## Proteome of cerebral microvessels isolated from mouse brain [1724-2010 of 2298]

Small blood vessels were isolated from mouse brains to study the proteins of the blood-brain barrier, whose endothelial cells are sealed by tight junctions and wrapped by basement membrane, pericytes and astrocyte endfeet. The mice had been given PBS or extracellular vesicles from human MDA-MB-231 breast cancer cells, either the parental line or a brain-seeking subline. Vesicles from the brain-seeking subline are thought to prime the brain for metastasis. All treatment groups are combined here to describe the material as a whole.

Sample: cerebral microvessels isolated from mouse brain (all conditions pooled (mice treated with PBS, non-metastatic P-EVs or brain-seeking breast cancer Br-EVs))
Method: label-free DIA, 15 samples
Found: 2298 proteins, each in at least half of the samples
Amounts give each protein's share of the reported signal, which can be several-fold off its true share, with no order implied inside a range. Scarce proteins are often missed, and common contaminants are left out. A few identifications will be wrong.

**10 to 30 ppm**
Acly (ATP-citrate synthase) [Q91V92]
Actr10 (Actin-related protein 10) [Q9QZB7]
Actr3b (Actin-related protein 3B) [Q641P0]
Adar (Double-stranded RNA-specific adenosine deaminase) [Q99MU3]
Adcy5 (Adenylate cyclase type 5) [P84309]
Adcy9 (Adenylate cyclase type 9) [P51830]
Akr1b1 (Aldo-keto reductase family 1 member B1) [P45376]
Aldh5a1 (Succinate-semialdehyde dehydrogenase, mitochondrial) [Q8BWF0]
Anp32e (Acidic leucine-rich nuclear phosphoprotein 32 family member E) [P97822]
Ap3b1 (AP-3 complex subunit beta-1) [Q9Z1T1]
Apoa4 (Apolipoprotein A-IV) [P06728]
Arhgef12 (Rho guanine nucleotide exchange factor 12) [Q8R4H2]
Arhgef15 (Rho guanine nucleotide exchange factor 15) [Q5FWH6]
Arrb1 (Beta-arrestin-1) [Q8BWG8]
Arvcf (Splicing regulator ARVCF) [P98203]
Atad1 (Outer mitochondrial transmembrane helix translocase) [Q9D5T0]
Atp11a (Phospholipid-transporting ATPase IH) [P98197]
Atp11c (Phospholipid-transporting ATPase 11C) [Q9QZW0]
Atp5a1 (ATP synthase subunit alpha) [D3Z6F5]
Atp5me (ATP synthase F(0) complex subunit e, mitochondrial) [Q06185]
Atp6v1c1 (V-type proton ATPase subunit C 1) [Q9Z1G3]
Atp7a (Copper-transporting ATPase 1) [Q64430]
Bag3 (BAG family molecular chaperone regulator 3) [Q9JLV1]
Bckdha (2-oxoisovalerate dehydrogenase subunit alpha, mitochondrial) [P50136]
Bcl2l1 (Bcl-2-like protein 1) [Q64373]
Birc6 (Dual E2 ubiquitin-conjugating enzyme/E3 ubiquitin-protein ligase BIRC6) [O88738]
Brd7 (Bromodomain-containing protein 7) [O88665]
Bsn (Protein bassoon) [O88737]
C2cd2l (Phospholipid transfer protein C2CD2L) [Q80X80]
Cab39 (Calcium-binding protein 39) [Q06138]
Cacna2d3 (Voltage-dependent calcium channel subunit alpha-2/delta-3) [Q9Z1L5]
Cacnb4 (Voltage-dependent L-type calcium channel subunit beta-4) [Q8R0S4]
Camk1d (Calcium/calmodulin-dependent protein kinase type 1D) [Q8BW96]
Cbr1 (Carbonyl reductase [NADPH] 1) [P48758]
Cbr2 (Carbonyl reductase [NADPH] 2) [P08074]
Ccdc22 (Coiled-coil domain-containing protein 22) [Q9JIG7]
Ccdc47 (PAT complex subunit CCDC47) [Q9D024]
Cdh6 (Cadherin-6) [P97326]
Cdk11b (Cyclin-dependent kinase 11B) [P24788]
Cetn3 (Centrin-3) [O35648]
Ckap5 (Cytoskeleton-associated protein 5) [A2AGT5]
Clasp1 (CLIP-associating protein 1) [Q80TV8]
Clcn4 (H(+)/Cl(-) exchange transporter 4) [Q61418]
Cmas (N-acylneuraminate cytidylyltransferase) [Q99KK2]
Cobll1 (Cordon-bleu protein-like 1) [Q3UMF0]
Copz1 (Coatomer subunit zeta-1) [P61924]
Cotl1 (Coactosin-like protein) [Q9CQI6]
Cpeb4 (Cytoplasmic polyadenylation element-binding protein 4) [Q7TN98]
Cpsf3 (Cleavage and polyadenylation specificity factor subunit 3) [Q9QXK7]
Crym (Ketimine reductase mu-crystallin) [O54983]
Ctbp2 (C-terminal-binding protein 2) [P56546]
Ctnna2 (Catenin alpha-2) [Q61301]
Ctr9 (RNA polymerase-associated protein CTR9 homolog) [Q62018]
Cul3 (Cullin-3) [Q9JLV5]
Cul5 (Cullin-5) [Q9D5V5]
Cwc22 (Pre-mRNA-splicing factor CWC22 homolog) [Q8C5N3]
Dbn1 (Drebrin) [Q9QXS6]
Ddx10 (Probable ATP-dependent RNA helicase DDX10) [Q80Y44]
Ddx42 (ATP-dependent RNA helicase DDX42) [Q810A7]
Dhrs7b (Dehydrogenase/reductase SDR family member 7B) [Q99J47]
Diaph1 (Protein diaphanous homolog 1) [O08808]
Dnajb6 (DnaJ homolog subfamily B member 6) [O54946]
Dnajc11 (DnaJ homolog subfamily C member 11) [Q5U458]
Dnttip2 (Deoxynucleotidyltransferase terminal-interacting protein 2) [Q8R2M2]
Dpm3 (Dolichol-phosphate mannosyltransferase subunit 3) [Q9D1Q4]
Dync1li2 (Cytoplasmic dynein 1 light intermediate chain 2) [Q6PDL0]
Ei24 (Etoposide-induced protein 2.4) [Q61070]
Eif3h (Eukaryotic translation initiation factor 3 subunit H) [Q91WK2]
Eif4g2 (Eukaryotic translation initiation factor 4 gamma 2) [Q62448]
Emc3 (ER membrane protein complex subunit 3) [Q99KI3]
Enah (Protein enabled homolog) [Q03173]
Enpp6 (Glycerophosphocholine cholinephosphodiesterase ENPP6) [Q8BGN3]
Epb41l1 (Band 4.1-like protein 1) [Q9Z2H5]
Epha4 (Ephrin type-A receptor 4) [Q03137]
Erc2 (ERC protein 2) [Q6PH08]
Esrrb (Steroid hormone receptor ERR2) [Q61539]
Exoc2 (Exocyst complex component 2) [Q9D4H1]
Exoc3 (Exocyst complex component 3) [Q6KAR6]
Fabp5 (Fatty acid-binding protein 5) [Q05816]
FAM120A (Constitutive coactivator of PPAR-gamma-like protein 1) [Q6A0A9]
Fis1 (Mitochondrial fission 1 protein) [Q9CQ92]
Fkbp4 (Peptidyl-prolyl cis-trans isomerase FKBP4) [P30416]
Flywch1 (FLYWCH-type zinc finger-containing protein 1) [Q8CI03]
Frrs1l (DOMON domain-containing protein FRRS1L) [B1AXV0]
G6pdx (Glucose-6-phosphate 1-dehydrogenase X) [Q00612]
Galnt2 (Polypeptide N-acetylgalactosaminyltransferase 2) [Q6PB93]
Gbe1 (1,4-alpha-glucan-branching enzyme) [Q9D6Y9]
Gcdh (Glutaryl-CoA dehydrogenase, mitochondrial) [Q60759]
Ggt7 (Glutathione hydrolase 7) [Q99JP7]
Gk (Glycerol kinase) [Q64516]
Glod4 (Glyoxalase domain-containing protein 4) [Q9CPV4]
Glyr1 (Cytokine-like nuclear factor N-PAC) [Q922P9]
Gnai3 (Guanine nucleotide-binding protein G(i) subunit alpha-3) [Q9DC51]
Golgb1 (Golgi autoantigen, golgin subfamily b, macrogolgin 1) [E9PVZ8]
Gpm6b (Neuronal membrane glycoprotein M6-b) [P35803]
Gria2 (Glutamate receptor 2) [P23819]
Gstm7 (Glutathione S-transferase Mu 7) [Q80W21]
Hapln1 (Hyaluronan and proteoglycan link protein 1) [Q9QUP5]
Hax1 (HCLS1-associated protein X-1) [O35387]
Heatr1 (HEAT repeat-containing protein 1) [G3X9B1]
Hhatl (Protein-cysteine N-palmitoyltransferase HHAT-like protein) [Q9D1G3]
Hip1r (Huntingtin-interacting protein 1-related protein) [Q9JKY5]
Hmgcl (Hydroxymethylglutaryl-CoA lyase, mitochondrial) [P38060]
Hsd17b10 (3-hydroxyacyl-CoA dehydrogenase type-2) [O08756]
Hspa1b/Hspa1a (Heat shock 70 kDa protein 1B) [P17879]
Hsph1 (Heat shock protein 105 kDa) [Q61699]
Ifnar2 (Interferon alpha/beta receptor 2) [O35664]
Ighm (Immunoglobulin heavy constant mu) [P01872]
Ilf2 (Interleukin enhancer-binding factor 2) [Q9CXY6]
Impdh2 (Inosine-5'-monophosphate dehydrogenase 2) [P24547]
Ints3 (Integrator complex subunit 3) [Q7TPD0]
Ist1 (IST1 homolog) [Q9CX00]
Itga8 (Integrin alpha-8) [A2ARA8]
Itm2b (Integral membrane protein 2B) [O89051]
Itsn2 (Intersectin-2) [Q9Z0R6]
Jup (Junction plakoglobin) [Q02257]
Kdr (Vascular endothelial growth factor receptor 2) [P35918]
Klc2 (Kinesin light chain 2) [O88448]
Lars1 (Leucine--tRNA ligase, cytoplasmic) [Q8BMJ2]
Leo1 (RNA polymerase-associated protein LEO1) [Q5XJE5]
Lipa (Lysosomal acid lipase/cholesteryl ester hydrolase) [Q9Z0M5]
Luzp1 (Leucine zipper protein 1) [Q8R4U7]
Map4 (Microtubule-associated protein 4) [P27546]
Mff (Mitochondrial fission factor) [Q6PCP5]
Mfn1 (Mitofusin-1) [Q811U4]
Mfsd2a (Sodium-dependent lysophosphatidylcholine symporter 1) [Q9DA75]
Mgll (Monoglyceride lipase) [O35678]
Mpdu1 (Mannose-P-dolichol utilization defect 1 protein) [Q9R0Q9]
Mrps23 (Small ribosomal subunit protein mS23) [Q8VE22]
Mthfd1l (Monofunctional C1-tetrahydrofolate synthase, mitochondrial) [Q3V3R1]
Myo5a (Unconventional myosin-Va) [Q99104]
Naga (Alpha-N-acetylgalactosaminidase) [Q9QWR8]
Naxd (ATP-dependent (S)-NAD(P)H-hydrate dehydratase) [Q9CZ42]
Nbas (Neuroblastoma-amplified sequence) [E9Q411]
Ndufb10 (NADH dehydrogenase [ubiquinone] 1 beta subcomplex subunit 10) [Q9DCS9]
Nelfb (Negative elongation factor B) [Q8C4Y3]
Nfs1 (Cysteine desulfurase) [Q9Z1J3]
Niban2 (Protein Niban 2) [Q8R1F1]
Nlrx1 (NLR family member X1) [Q3TL44]
Npepl1 (Probable aminopeptidase NPEPL1) [Q6NSR8]
Nsfl1c (NSFL1 cofactor p47) [Q9CZ44]
Nup153 (Nuclear pore complex protein Nup153) [E9Q3G8]
Nup35 (Nucleoporin NUP35) [Q8R4R6]
Nup58 (Nucleoporin p58/p45) [Q8R332]
Odr4 (Protein odr-4 homolog) [Q4PJX1]
Ola1 (Obg-like ATPase 1) [Q9CZ30]
Oxr1 (Oxidation resistance protein 1) [Q4KMM3]
Pals1 (Protein PALS1) [Q9JLB2]
Paxbp1 (PAX3- and PAX7-binding protein 1) [P58501]
Pde5a (cGMP-specific 3',5'-cyclic phosphodiesterase) [Q8CG03]
Pdk1 ([Pyruvate dehydrogenase (acetyl-transferring)] kinase isozyme 1, mitochondrial) [Q8BFP9]
Pdlim7 (PDZ and LIM domain protein 7) [Q3TJD7]
Pdpk1 (3-phosphoinositide-dependent protein kinase 1) [Q9Z2A0]
Pdzd8 (PDZ domain-containing protein 8) [B9EJ80]
Pgap1 (GPI inositol-deacylase) [Q3UUQ7]
Pik3c2a (Phosphatidylinositol 4-phosphate 3-kinase C2 domain-containing subunit alpha) [Q61194]
Pitrm1 (Presequence protease, mitochondrial) [Q8K411]
Pkd2 (Polycystin-2) [O35245]
Plaa (Phospholipase A-2-activating protein) [P27612]
Plxna1 (Plexin-A1) [P70206]
Polr2d (DNA-directed RNA polymerase II subunit RPB4) [Q9D7M8]
Ppie (Peptidyl-prolyl cis-trans isomerase E) [Q9QZH3]
Ppp1r18 (Phostensin) [Q8BQ30]
Ppp1r1b (Protein phosphatase 1 regulatory subunit 1B) [Q60829]
Ppp6r1 (Serine/threonine-protein phosphatase 6 regulatory subunit 1) [Q7TSI3]
Prkaca (cAMP-dependent protein kinase catalytic subunit alpha) [P05132]
Prrt2 (Proline-rich transmembrane protein 2) [E9PUL5]
Psmd3 (26S proteasome non-ATPase regulatory subunit 3) [P14685]
Ptbp3 (Polypyrimidine tract-binding protein 3) [Q8BHD7]
Ptgfrn (Prostaglandin F2 receptor negative regulator) [Q9WV91]
Ptms (Parathymosin) [Q9D0J8]
Ptprb (Receptor-type tyrosine-protein phosphatase beta) [B2RU80]
Ptprs (Receptor-type tyrosine-protein phosphatase S) [B0V2N1]
Ptrh2 (Peptidyl-tRNA hydrolase 2, mitochondrial) [Q8R2Y8]
Rab27b (Ras-related protein Rab-27B) [Q99P58]
Rab3gap2 (Rab3 GTPase-activating protein non-catalytic subunit) [Q8BMG7]
Rftn2 (Raftlin-2) [Q8CHX7]
Rgs12 (Regulator of G-protein signaling 12) [Q8CGE9]
Rhob (Rho-related GTP-binding protein RhoB) [P62746]
Rnf170 (E3 ubiquitin-protein ligase RNF170) [Q8CBG9]
Rnpep (Aminopeptidase B) [Q8VCT3]
Rock2 (Rho-associated protein kinase 2) [P70336]
Rps3 (Small ribosomal subunit protein uS3) [P62908]
Rragc (Ras-related GTP-binding protein C) [Q99K70]
Rrp12 (RRP12-like protein) [Q6P5B0]
Rsf1 (Remodeling and spacing factor 1) [E9PWW9]
Sart1 (U4/U6.U5 tri-snRNP-associated protein 1) [Q9Z315]
Scai (Protein SCAI) [Q8C8N2]
Sdf4 (45 kDa calcium-binding protein) [Q61112]
Sec23a (Protein transport protein Sec23A) [Q01405]
Sec24b (Sec24-related gene family, member B (S. cerevisiae)) [Q80ZX0]
Senp7 (Sentrin-specific protease 7) [Q8BUH8]
Serpina1a/Serpina1c (Alpha-1-antitrypsin 1-1) [P07758]
Siglec1 (Sialoadhesin) [Q62230]
Slc23a2 (Solute carrier family 23 member 2) [Q9EPR4]
Slc27a1 (Long-chain fatty acid transport protein 1) [Q60714]
Slmap (Sarcolemmal membrane-associated protein) [Q3URD3]
Snap23 (Synaptosomal-associated protein 23) [O09044]
Stat3 (Signal transducer and activator of transcription 3) [P42227]
Stoml2 (Stomatin-like protein 2, mitochondrial) [Q99JB2]
Stxbp5l (Syntaxin-binding protein 5-like) [Q5DQR4]
Sub1 (Activated RNA polymerase II transcriptional coactivator p15) [P11031]
Suclg2 (Succinate--CoA ligase [GDP-forming] subunit beta, mitochondrial) [Q9Z2I8]
Sun1 (SUN domain-containing protein 1) [Q9D666]
Supt16h (FACT complex subunit SPT16) [Q920B9]
Sympk (Symplekin) [Q80X82]
Syne2 (Nesprin-2) [Q6ZWQ0]
Synpo (Synaptopodin) [E9Q3E2]
Syp (Synaptophysin) [Q62277]
Tapt1 (Transmembrane anterior posterior transformation protein 1) [Q4VBD2]
Tbl1x (F-box-like/WD repeat-containing protein TBL1X) [Q9QXE7]
Terf2 (Telomeric repeat-binding factor 2) [O35144]
Tfip11 (Tuftelin-interacting protein 11) [Q9ERA6]
Tiam1 (Rho guanine nucleotide exchange factor TIAM1) [Q60610]
Tmem163 (Transmembrane protein 163) [Q8C996]
Tmem51 (Transmembrane protein 51) [Q99LG1]
Tor1aip2 (Torsin-1A-interacting protein 2) [Q8BYU6]
Tp53bp1 (TP53-binding protein 1) [P70399]
Trappc11 (Trafficking protein particle complex subunit 11) [B2RXC1]
Trappc4 (Trafficking protein particle complex subunit 4) [Q9ES56]
Trappc9 (Trafficking protein particle complex subunit 9) [Q3U0M1]
Trip12 (E3 ubiquitin-protein ligase TRIP12) [G5E870]
Trpv2 (Transient receptor potential cation channel subfamily V member 2) [Q9WTR1]
Tspan14 (Tetraspanin-14) [Q8QZY6]
Ube2g2 (Ubiquitin-conjugating enzyme E2 G2) [P60605]
Usp15 (Ubiquitin carboxyl-terminal hydrolase 15) [Q8R5H1]
Usp5 (Ubiquitin carboxyl-terminal hydrolase 5) [P56399]
Utp20 (Small subunit processome component 20 homolog) [Q5XG71]
Vma22 (Vacuolar ATPase assembly protein VMA22) [Q8VE99]
Vps33a (Vacuolar protein sorting-associated protein 33A) [Q9D2N9]
Wasf2 (Actin-binding protein WASF2) [Q8BH43]
Ythdc1 (YTH domain-containing protein 1) [E9Q5K9]
Zbtb20 (Zinc finger and BTB domain-containing protein 20) [Q8K0L9]
Zc3h18 (Zinc finger CCCH domain-containing protein 18) [Q0P678]

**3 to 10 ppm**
Abhd10 (Palmitoyl-protein thioesterase ABHD10, mitochondrial) [Q6PE15]
Abhd3 (Phospholipase ABHD3) [Q91ZH7]
Arl1 (ADP-ribosylation factor-like protein 1) [P61211]
Atg9a (Autophagy-related protein 9A) [Q68FE2]
Cdc23 (Cell division cycle protein 23 homolog) [Q8BGZ4]
Cdc42bpa (Serine/threonine-protein kinase MRCK alpha) [Q3UU96]
Cndp2 (Cytosolic non-specific dipeptidase) [Q9D1A2]
Coro1a (Coronin-1A) [O89053]
Cpm (Carboxypeptidase M) [Q80V42]
Dek (Protein DEK) [Q7TNV0]
Dnaja3 (DnaJ homolog subfamily A member 3, mitochondrial) [Q99M87]
Dnajb12 (DnaJ homolog subfamily B member 12) [Q9QYI4]
Dpp10 (Inactive dipeptidyl peptidase 10) [Q6NXK7]
Dpysl5 (Dihydropyrimidinase-related protein 5) [Q9EQF6]
Dynlt1 (Dynein light chain Tctex-type 1) [P51807]
Eml2 (Echinoderm microtubule-associated protein-like 2) [Q7TNG5]
Fcgrt (IgG receptor FcRn large subunit p51) [Q61559]
Galc (Galactocerebrosidase) [P54818]
Gcn1 (Stalled ribosome sensor GCN1) [E9PVA8]
Gm42715 (Snf2-related CREBBP activator protein) [A0A087WNL7]
Hdlbp (Vigilin) [Q8VDJ3]
Ifitm3 (Interferon-induced transmembrane protein 3) [Q9CQW9]
Igf2 (Insulin-like growth factor 2) [P09535]
Mecr (Enoyl-[acyl-carrier-protein] reductase, mitochondrial) [Q9DCS3]
Msrb3 (Methionine-R-sulfoxide reductase B3, mitochondrial) [Q8BU85]
Nars1 (Asparagine--tRNA ligase, cytoplasmic) [Q8BP47]
Neo1 (Neogenin) [P97798]
Nexn (Nexilin) [Q7TPW1]
Nrf1 (Nuclear respiratory factor 1) [Q9WU00]
Nup50 (Nuclear pore complex protein Nup50) [Q9JIH2]
Odf2 (Outer dense fiber protein 2) [A3KGV1]
Padi2 (Protein-arginine deiminase type-2) [Q08642]
Pdpr (Pyruvate dehydrogenase phosphatase regulatory subunit, mitochondrial) [Q7TSQ8]
Pgs1 (CDP-diacylglycerol--glycerol-3-phosphate 3-phosphatidyltransferase, mitochondrial) [Q8BHF7]
Pip4k2a (Phosphatidylinositol 5-phosphate 4-kinase type-2 alpha) [O70172]
Ppa1 (Inorganic pyrophosphatase) [Q9D819]
Rab11fip5 (Rab11 family-interacting protein 5) [Q8R361]
Rad21 (Double-strand-break repair protein rad21 homolog) [Q61550]
Rasal1 (RasGAP-activating-like protein 1) [Q9Z268]
Rmdn3 (Regulator of microtubule dynamics protein 3) [Q3UJU9]
Slc12a9 (Solute carrier family 12 member 9) [Q99MR3]
Slc16a4 (Monocarboxylate transporter 5) [Q8R0M8]
Snx9 (Sorting nexin-9) [Q91VH2]
Sorcs2 (VPS10 domain-containing receptor SorCS2) [Q9EPR5]
Spr (Sepiapterin reductase) [Q64105]
Taok1 (Serine/threonine-protein kinase TAO1) [Q5F2E8]
Tor1a (Torsin-1A) [Q9ER39]
Trappc6b (Trafficking protein particle complex subunit 6B) [Q9D289]
Tsg101 (Tumor susceptibility gene 101 protein) [Q61187]
Ushbp1 (Harmonin-binding protein USHBP1) [Q8R370]
Vgf (Neurosecretory protein VGF) [Q0VGU4]
Xpo7 (Exportin-7) [Q9EPK7]
Zmpste24 (CAAX prenyl protease 1 homolog) [Q80W54]